# Homo sapiens GTF2I, General transcription factor II-I [P78347] (entries 1 to 292 of 1169)

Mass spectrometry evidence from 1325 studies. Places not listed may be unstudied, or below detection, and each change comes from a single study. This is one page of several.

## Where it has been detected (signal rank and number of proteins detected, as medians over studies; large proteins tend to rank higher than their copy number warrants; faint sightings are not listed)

- mammary xenograft tumor (Homo sapiens with Mus musculus)  #26 of 8100 (1 study)
- OCI-Ly1 cells  #62 of 7900 (1 study)
- iPSC-derived neuronal cells  #78 of 7600 (1 study)
- cervical squamous cell carcinoma cells  #73 of 6300 (1 study)
- SNU-C5 cells (Homo sapiens with Escherichia coli)  #93 of 9100 (1 study)
- SNU-C5 cells  #89 of 8000 (1 study)
- MCF7 and T47D cells  #89 of 7400 (1 study)
- tonsil  #75 of 5000 (1 study)
- stem cell-derived cerebral organoids  #81 of 5600 (1 study)
- MEL202 R625G-DEG cells  #98 of 7900 (1 study)
- RC-K8 cells  #100 of 7800 (1 study)
- GSC456 glioblastoma stem cells  #100 of 7000 (1 study)
- embryoid bodies  #110 of 7200 (1 study)
- iPSC-derived neural cells  #120 of 8300 (1 study)
- iPSC-derived retinal pigment epithelium  #110 of 7600 (1 study)
- osteosarcoma cells  #120 of 7100 (1 study)
- COR-L24 cells  #130 of 8500 (1 study)
- embryonic stem cells  #120 of 7100 (6 studies, 80 to 630)
- BT-474 cells  #110 of 5800 (4 studies, 56 to 500)
- NALM-6 cells  #140 of 8100 (1 study)
- KBM-7 cells  #140 of 7500 (1 study)
- Merkel cell carcinoma xenograft tumor (Homo sapiens with Mus musculus)  #170 of 11000 (1 study)
- SCC13 cells  #110 of 4400 (1 study)
- Hep3B2.1-7 cells  #140 of 6600 (1 study)
- ovarian clear cell carcinoma cells  #130 of 6100 (1 study)
- Panc 10.05 cells  #130 of 5500 (1 study)
- mammary epithelial and breast cancer cell lines  #120 of 4300 (1 study)
- iPS cells  #110 of 3400 (5 studies, 66 to 660)
- HLE-B3 cells  #140 of 4600 (1 study)
- JJN-3 cells  #180 of 8400 (1 study)
- SF188 cells  #110 of 2800 (1 study)
- cancer cell lines  #170 of 6900 (2 studies)
- KURAMOCHI cells  #150 of 5100 (1 study)
- OMM2.3 cells  #120 of 3300 (1 study)
- RS4;11 cells  #180 of 5800 (1 study)
- WaGa cells (Homo sapiens with Merkel cell polyomavirus)  #150 of 4200 (1 study)
- NCI-H1568 cells  #200 of 7200 (1 study)
- 451Lu cells  #150 of 4000 (1 study)
- Huh7 cells (Homo sapiens with SARS coronavirus)  #190 of 6500 (1 study)
- SW1710 cells  #120 of 2500 (1 study)
- IGROV1 cells  #180 of 5200 (1 study)
- 293T cells (Homo sapiens with Severe acute respiratory syndrome coronavirus 2)  #220 of 7600 (1 study)
- D283 Med cells  #240 of 9600 (1 study)
- Ewing sarcoma xenograft tumors (Homo sapiens with Mus musculus)  #190 of 5600 (1 study)
- SEM cells  #230 of 8100 (1 study)
- cultured breast cell line  #220 of 6900 (1 study)
- medulloblastoma  #230 of 7700 (2 studies, 180 to 270)
- iPSC-derived podocytes  #150 of 3400 (1 study)
- HK-2 cells (Homo sapiens with Severe acute respiratory syndrome coronavirus 2)  #170 of 4300 (1 study)
- T-ALL cells  #230 of 7500 (1 study)
- KM12L4a cells  #200 of 5600 (1 study)
- PeTa cells  #170 of 3700 (1 study)
- Flp-In T-REx 293 cells  #260 of 8300 (1 study)
- MKL-1 cells (Homo sapiens with Merkel cell polyomavirus)  #180 of 3900 (1 study)
- KG-1 cells  #220 of 6000 (1 study)
- BT-549 cells  #220 of 5900 (4 studies, 120 to 480)
- TT cells  #260 of 8100 (1 study)
- lung airway cells  #110 of 1500 (1 study)
- MOLT-4 cells  #230 of 5600 (2 studies, 180 to 280)
- gastric cancer cell lines  #260 of 7500 (1 study)
- bladder cancer cell lines  #210 of 4900 (1 study)
- MDA-MB-231-LM2 cells  #230 of 5600 (1 study)
- OVSAHO cells  #220 of 5000 (1 study)
- KYSE-270 cells  #280 of 8300 (1 study)
- medulloblastoma tumor  #290 of 8300 (1 study)
- acute myeloid leukemia cells  #210 of 4300 (1 study)
- NT2-D1 cells  #220 of 4800 (1 study)
- A-498 cells  #280 of 7400 (1 study)
- fibroblasts (Homo sapiens with Human betaherpesvirus 5)  #280 of 6900 (1 study)
- RERF-LC-KJ cells  #190 of 3300 (1 study)
- SK-N-SH cells (Homo sapiens with Severe acute respiratory syndrome coronavirus 2)  #230 of 4600 (1 study)
- SK-N-BE(2) cells (Homo sapiens with Human alphaherpesvirus 3)  #260 of 5600 (1 study)
- hESC-derived organoids  #290 of 7200 (1 study)
- mesangial cells  #290 of 6800 (1 study)
- N/TERT-1 keratinocytes  #290 of 6900 (1 study)
- SK-N-BE(2) cells  #290 of 6600 (2 studies, 160 to 420)
- NB4 cells  #250 of 4900 (2 studies)
- NCI-H929 cells  #330 of 8500 (1 study)
- LS180 cells  #380 of 11000 (1 study)
- SH-SY5Y cells  #300 of 7100 (15 studies, middle half 150 to 490)
- CaOV3 cells  #260 of 5000 (1 study)
- MDA-MB-468 cells  #290 of 6200 (4 studies, 120 to 440)
- RH36 cells  #240 of 4300 (1 study)
- 1321N1 cells  #380 of 11000 (1 study)
- CD34+ bone marrow cells  #240 of 4100 (1 study)
- A549-hACE2 cells  #310 of 6700 (1 study)
- induced pluripotent stem cells  #320 of 7000 (20 studies, middle half 190 to 370)
- THP-1 macrophages (Homo sapiens with Vaccinia virus)  #330 of 7200 (1 study)
- differentiated neural progenitor cells  #300 of 5900 (1 study)
- naive pluripotent stem cells  #250 of 4300 (1 study)
- CD34+ hematopoietic stem/progenitor cells  #320 of 7000 (1 study)
- MD55A3 cells  #340 of 7700 (1 study)
- NB1 cells  #360 of 8300 (2 studies, 120 to 590)
- 293T cells  #290 of 5400 (2 studies, 200 to 380)
- PNT1A cells  #290 of 5300 (1 study)
- CHME3 cells  #250 of 3800 (1 study)
- retinal pigment epithelium  #340 of 7100 (1 study)
- iPSC-derived cardiac cells  #330 of 6800 (1 study)
- H1792 cells  #220 of 2900 (1 study)
- neural stem cells  #380 of 8400 (2 studies, 220 to 530)
- SNU-423 cells  #340 of 6600 (1 study)
- peripheral blood leukocytes  #260 of 4100 (1 study)
- Caco-2 cells (Homo sapiens with Severe acute respiratory syndrome coronavirus 2)  #300 of 5100 (4 studies, 200 to 530)
- 1411H cells  #190 of 2100 (1 study)
- LM2 cells  #360 of 7400 (1 study)
- A549-hACE2 cells (Homo sapiens with Severe acute respiratory syndrome coronavirus 2)  #340 of 6700 (1 study)
- ML-2 cells  #320 of 5800 (1 study)
- VCaP cells  #340 of 6300 (2 studies, 290 to 390)
- SU.86.86 cells  #380 of 7900 (1 study)
- prostate cancer organoids  #380 of 7100 (1 study)
- Huh7 cells (Homo sapiens with MERS coronavirus)  #370 of 6900 (1 study)
- EOL-1 cells  #340 of 5900 (1 study)
- Huh7 cells (Homo sapiens with Severe acute respiratory syndrome coronavirus 2)  #350 of 5900 (2 studies, 240 to 450)
- U1 cells (Homo sapiens with Human immunodeficiency virus 1)  #360 of 6400 (1 study)
- ME-1 cells  #340 of 5800 (1 study)
- AC16 cells (Homo sapiens with Severe acute respiratory syndrome coronavirus 2)  #300 of 4400 (1 study)
- MM6 cells  #350 of 5900 (1 study)
- JeKo-1 cells  #340 of 5500 (1 study)
- fibroblasts (Homo sapiens with Murine respirovirus)  #400 of 7300 (1 study)
- 1BR3-hTERT cells  #400 of 7400 (1 study)
- tumor  #370 of 6200 (1 study)
- HFFF-TERT fibroblasts  #400 of 6900 (2 studies, 260 to 530)
- HCC827 cells  #320 of 4500 (2 studies, 280 to 360)
- neural stem cell spheroids  #250 of 2600 (1 study)
- SW480 and SW620 cells  #300 of 3700 (1 study)
- hTERT RPE-1 cells  #410 of 7100 (3 studies, 220 to 1400)
- Burkitt lymphoma tumor  #340 of 4900 (1 study)
- DKFZ-BT66 cells  #380 of 5700 (1 study)
- VM-Cub-1 cells  #240 of 2400 (1 study)
- renal proximal tubular epithelial cells (Homo sapiens with BK polyomavirus)  #430 of 7500 (1 study)
- Kasumi-1 cells  #360 of 5000 (2 studies, 340 to 380)
- renal proximal tubular epithelial cells  #440 of 7500 (1 study)
- neuroblastoma cells  #260 of 2700 (2 studies, 140 to 380)
- H9 embryonic stem cells  #340 of 4600 (1 study)
- Mono-Mac-6 cells  #390 of 6000 (1 study)
- HFFF-TERT fibroblasts (Homo sapiens with Vaccinia virus)  #420 of 6900 (2 studies, 270 to 580)
- KM12 cells  #380 of 5500 (2 studies, 350 to 400)
- TIG-3 cells  #420 of 6700 (1 study)
- KMS-34 cells  #350 of 4700 (1 study)
- lymphoma cell lines  #490 of 9100 (1 study)
- GP2d cells  #410 of 6200 (1 study)
- LNCaP AI cells  #430 of 6700 (1 study)
- HD-MB03 cells  #340 of 4300 (2 studies, 290 to 400)
- AsPC-1 cells  #330 of 4000 (3 studies, 210 to 620)
- luminal progenitor cells  #400 of 5800 (1 study)
- HL-60 cells  #360 of 4600 (6 studies, 170 to 510)
- cultured cancer cells  #480 of 8300 (1 study)
- SiHa cells (Homo sapiens with Human papillomavirus type 16)  #330 of 3900 (1 study)
- skin tumor  #430 of 6500 (1 study)
- A673 cells  #410 of 5900 (2 studies, 270 to 550)
- urothelial cells  #460 of 7500 (1 study)
- LUHMES cells  #370 of 4700 (2 studies, 170 to 560)
- PL-21 cells  #410 of 5700 (1 study)
- intestine  #270 of 2600 (1 study)
- KG-1a cells  #420 of 6000 (1 study)
- ventricular zone  #280 of 2600 (1 study)
- pericytes (Homo sapiens with Human immunodeficiency virus 1 with Severe acute respiratory syndrome coronavirus 2)  #440 of 6500 (1 study)
- urothelial cells (Homo sapiens with BK polyomavirus)  #480 of 7500 (1 study)
- telencephalic organoids  #420 of 5900 (1 study)
- pancreatic neuroendocrine neoplasm  #460 of 7000 (1 study)
- lymphoblastoid cells  #330 of 3600 (2 studies, 230 to 440)
- PLB-985 cells  #430 of 5900 (1 study)
- urothelial tumoroids  #350 of 3800 (1 study)
- RD cells  #500 of 7700 (2 studies, 350 to 660)
- IMR-32 cells  #320 of 3200 (1 study)
- HCCLM3 cells  #440 of 5800 (1 study)
- HaCaT cells (Homo sapiens with Human alphaherpesvirus 1)  #440 of 5800 (1 study)
- cerebral organoids  #440 of 5700 (8 studies, middle half 370 to 500)
- low-grade serous ovarian carcinoma cell lines  #430 of 5500 (1 study)
- neural progenitor cells  #370 of 4000 (6 studies, 300 to 440)
- SW1990 cells  #490 of 7000 (1 study)
- Huh1 cells  #450 of 5900 (2 studies, 130 to 780)
- LS1034 cells  #520 of 7900 (1 study)
- HEK293T cells  #420 of 4900 (49 studies, middle half 280 to 680)
- OCI-AML2 cells  #460 of 6100 (1 study)
- craniopharyngioma  #360 of 3600 (1 study)
- lentoid bodies  #560 of 8700 (1 study)
- pericytes  #480 of 6500 (1 study)
- CHP-212 cells  #260 of 1900 (1 study)
- HAP1 cells  #510 of 7100 (11 studies, middle half 240 to 640)
- MCF7 cells  #400 of 4400 (34 studies, middle half 260 to 660)
- OCI-AML5 cells  #470 of 5900 (1 study)
- A375R cells  #460 of 5600 (1 study)
- pluripotent stem cell-derived neurons  #390 of 4100 (1 study)
- thymus  #340 of 3100 (1 study)
- HFFF-TERT fibroblasts (Homo sapiens with human cytomegalovirus)  #470 of 5800 (1 study)
- UT-7 cells  #470 of 5900 (1 study)
- SW48 cells  #360 of 3400 (1 study)
- pericytes (Homo sapiens with Severe acute respiratory syndrome coronavirus 2)  #500 of 6500 (1 study)
- SW480 cells  #510 of 6700 (8 studies, middle half 400 to 650)
- K029A cells  #500 of 6600 (1 study)
- SK-N-SH cells  #360 of 3300 (1 study)
- DKFZ-BT40 cells  #470 of 5600 (1 study)
- A549-ACE2 cells  #470 of 5700 (3 studies, 110 to 1000)
- MIA PaCa-2 cells  #450 of 5100 (13 studies, middle half 400 to 720)
- peripheral blood leukemia cells  #480 of 5600 (3 studies, 350 to 520)
- osteoblasts  #530 of 7100 (1 study)
- Ishikawa cells  #470 of 5400 (2 studies, 150 to 790)
- brainstem organoids  #350 of 3000 (1 study)
- HFFF2 cells  #530 of 6700 (1 study)
- WM239A cells  #550 of 7200 (1 study)
- SK-BR-3 cells  #480 of 5600 (3 studies, 100 to 980)
- LP-1 cells  #580 of 8100 (1 study)
- MNT-1 cells  #490 of 5800 (2 studies, 170 to 810)
- RPMI-8226 cells  #450 of 4900 (3 studies, 420 to 730)
- A549-ACE2 cells (Homo sapiens with Severe acute respiratory syndrome coronavirus 2)  #490 of 5700 (3 studies, 170 to 1100)
- A549 cells (Homo sapiens with Influenza B virus)  #480 of 5300 (1 study)
- Hs 578T cells  #490 of 5600 (2 studies, 120 to 870)
- UM-UC-3 cells  #420 of 4100 (2 studies, 340 to 500)
- T2 cells  #450 of 4700 (1 study)
- NIH:OVCAR-3 cells  #460 of 4900 (1 study)
- synovial membrane  #550 of 7000 (1 study)
- ABC-1 cells  #380 of 3300 (1 study)
- double-positive cells  #510 of 5800 (1 study)
- A549 cells (Homo sapiens with Influenza A virus)  #570 of 7100 (4 studies, 340 to 1000)
- THP-1 cells (Homo sapiens with Semliki Forest virus)  #480 of 4900 (1 study)
- U937 cells  #520 of 5800 (5 studies, 160 to 1200)
- SW620 cells  #480 of 5000 (6 studies, 200 to 940)
- peripheral blood AML blasts  #510 of 5500 (1 study)
- GAMG cells  #560 of 6600 (1 study)
- cortical organoids  #480 of 4800 (5 studies, 160 to 740)
- BE(2)-C cells  #520 of 5400 (2 studies, 450 to 580)
- endometrium  #440 of 4000 (1 study)
- ES-2 cells  #490 of 4800 (1 study)
- ovarian tumor  #600 of 7300 (3 studies, 380 to 720)
- dermal microvascular endothelial cells  #580 of 6700 (2 studies, 570 to 600)
- HT-29 cells  #600 of 7100 (6 studies, 280 to 1500)
- nasal mucosa  #450 of 4000 (1 study)
- Mast97 cells  #670 of 8700 (1 study)
- giant cell tumor of bone cells  #610 of 7000 (1 study)
- iPSC-derived cardioids  #490 of 4600 (1 study)
- SD-1 cells  #550 of 5700 (1 study)
- urothelial tumor cells  #440 of 3700 (1 study)
- HEK293A cells  #480 of 4400 (1 study)
- NT2 cells  #570 of 6100 (2 studies, 530 to 610)
- MAST109 cells  #680 of 8700 (1 study)
- SKM-1 cells  #570 of 6000 (1 study)
- RD cells (Homo sapiens with Enterovirus A71)  #380 of 2600 (1 study)
- HBLAK cells  #370 of 2400 (1 study)
- NCI-H660 cells  #720 of 9500 (1 study)
- pleura  #560 of 5500 (1 study)
- mobilized peripheral blood CD34+ cells  #690 of 8300 (1 study)
- melanoma  #650 of 7300 (3 studies, 440 to 1600)
- cortical plate  #380 of 2600 (1 study)
- KM12SM cells  #620 of 6700 (1 study)
- SK-N-SH cells (Homo sapiens with Japanese encephalitis virus)  #430 of 3200 (1 study)
- HepAD38 cells  #500 of 4400 (1 study)
- iPSC-derived astrocytes (Homo sapiens with JC polyomavirus)  #660 of 7600 (1 study)
- 22Rv1 cells  #540 of 5100 (9 studies, middle half 360 to 790)
- ChiPS4 cells  #480 of 3900 (1 study)
- MOLM-13 cells  #540 of 4800 (4 studies, 440 to 750)
- PSN1 cells  #730 of 8900 (1 study)
- ovarian carcinoma  #520 of 4400 (1 study)
- OV231 cells  #660 of 7200 (1 study)
- SET-2 cells  #600 of 5900 (1 study)
- RKO cells  #570 of 5200 (7 studies, 320 to 1400)
- OECM-1 cells  #650 of 6700 (1 study)
- A549 cells  #620 of 6200 (31 studies, middle half 330 to 960)
- lung adenocarcinoma cells  #670 of 7100 (2 studies, 130 to 1200)
- pancreatic duct-like organoids  #570 of 5200 (2 studies, 400 to 750)
- C-28/I2 cells  #500 of 3800 (1 study)
- pluripotent stem cells  #610 of 5600 (1 study)
- SUM159PT cells  #600 of 5600 (6 studies, 100 to 1400)
- Ramos cells  #550 of 4500 (5 studies, 210 to 650)
- neurons  #630 of 5800 (1 study)
- Ewing sarcoma cells  #710 of 7300 (1 study)
- SK-N-SH cells (Homo sapiens with West Nile virus)  #480 of 3200 (1 study)
- BT12 cells  #410 of 2400 (1 study)
- prostate cancer cells  #710 of 7100 (3 studies, 680 to 800)
- NCH82 cells  #430 of 2600 (1 study)
- epithelial cells  #450 of 2900 (1 study)
- HPAF-II cells  #520 of 3800 (2 studies, 370 to 680)
- NCM460 cells  #310 of 1300 (1 study)
- KCNR cells  #790 of 8700 (1 study)
- BT-20 cells  #660 of 6000 (2 studies, 340 to 990)
- HEK293 cells  #630 of 5500 (52 studies, middle half 460 to 770)
- astrocytes (Homo sapiens with Human immunodeficiency virus 1 with Severe acute respiratory syndrome coronavirus 2)  #640 of 5600 (1 study)
- liver sinusoidal endothelial cells  #710 of 6800 (1 study)
- MO3.13 cells  #370 of 1800 (4 studies, 240 to 930)
- OV81.2 cells  #730 of 7200 (1 study)
- iPSC-derived cortical neurons  #640 of 5500 (2 studies, 620 to 660)
- LS174T cells  #600 of 4700 (2 studies, 530 to 660)
- CD4+CCR6+ T cells  #620 of 5000 (1 study)
- cancer-associated fibroblasts  #720 of 6700 (2 studies, 680 to 750)
- induced neurons  #670 of 5900 (5 studies, 260 to 940)
- Flp-In 293 cells  #770 of 7700 (1 study)
- T-REx-293 cells  #740 of 7100 (2 studies, 470 to 1000)
- MV4-11 cells  #720 of 6700 (5 studies, 510 to 1300)
- HCT116 cells  #650 of 5400 (32 studies, middle half 520 to 810)
- glioma stem cells  #650 of 5300 (2 studies, 620 to 670)
- OVCAR-3 cells  #830 of 8700 (2 studies, 800 to 850)
- SKOV3-IP1 cells  #710 of 6300 (1 study)